**Arabidopsis thaliana At1g14450 – NADH dehydrogenase [ubiquinone] 1 beta subcomplex subunit 3-B**

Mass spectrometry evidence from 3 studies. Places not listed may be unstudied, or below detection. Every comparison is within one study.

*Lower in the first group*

• 48 h white light vs 0 h (etiolated) — whole seedlings of Arabidopsis thaliana Col-0 grown 3 days in the dark — 240-fold (n=3)
• 72 h white light vs 0 h (etiolated) — whole seedlings of Arabidopsis thaliana Col-0 grown 3 days in the dark — 160-fold (n=3)
• 96 h white light vs 0 h (etiolated) — whole seedlings of Arabidopsis thaliana Col-0 grown 3 days in the dark — 85-fold (n=3)
• nitrogen starvation vs control with nitrogen — Arabidopsis thaliana Col-0 plants — 1.6-fold (n=4)
• nitrogen starvation vs control with nitrogen, in atg8 nine-gene mutant — Arabidopsis thaliana plants — 1.9-fold (n=4)

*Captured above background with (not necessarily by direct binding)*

• histone H2B-TurboID pull-down vs nuclear TurboID-YFP control — biotin-labelled streptavidin pull-downs from transgenic Arabidopsis thaliana seedlings expressing nuclear TurboID-YFP — 4.2-fold (n=3)